== Cecal bile acids and eicosanoids in C57BL/6J mice on high-fat diet given metronidazole or placebo ==

C57BL/6J mice were treated with metronidazole in drinking water from six weeks of age and then fed a 60% fat diet for four weeks. Placebo-treated mice on the same diet were the controls. Cecal contents were profiled by reversed-phase LC-MS in negative mode. Metronidazole kills obligate anaerobes, which dominate the cecal microbiota.

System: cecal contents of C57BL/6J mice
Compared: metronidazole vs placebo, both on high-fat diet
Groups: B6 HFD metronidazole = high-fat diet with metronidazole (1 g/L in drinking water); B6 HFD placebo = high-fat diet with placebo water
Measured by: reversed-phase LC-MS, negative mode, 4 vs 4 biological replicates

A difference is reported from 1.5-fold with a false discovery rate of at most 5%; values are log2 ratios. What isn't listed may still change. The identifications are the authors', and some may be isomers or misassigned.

Of 33 compounds compared, 1 was higher and 11 lower in “B6 HFD metronidazole” than in “B6 HFD placebo”.

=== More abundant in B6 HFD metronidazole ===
Taurochenodeoxycholic acid: +2.8, q=0.002

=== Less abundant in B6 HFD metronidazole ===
Deoxycholic acid: -9.6, q=9e-09
Taurolithocholic acid: -8.2, q=4e-05
alpha-Muricholic acid: -6.4, q=3e-07
Glycodeoxycholic acid: -5.3, q=0.0003
beta-Muricholic acid: -5.2, q=2e-06
5-HETE: -2.4, q=0.002
9-HETE: -2.2, q=0.01
Chenodeoxycholic acid: -2.0, q=0.005
Docosapentaenoic acid: -1.8, q=0.04
12(S)-HETE: -1.6, q=0.03
15(S)-HETE: -1.4, q=0.03

Taurochenodeoxycholic acid rises, while bacterially derived secondary bile acids such as deoxycholic, taurolithocholic and glycodeoxycholic acid fall sharply. Several hydroxyeicosatetraenoic acids are also lower; these arachidonic acid products could come from the host.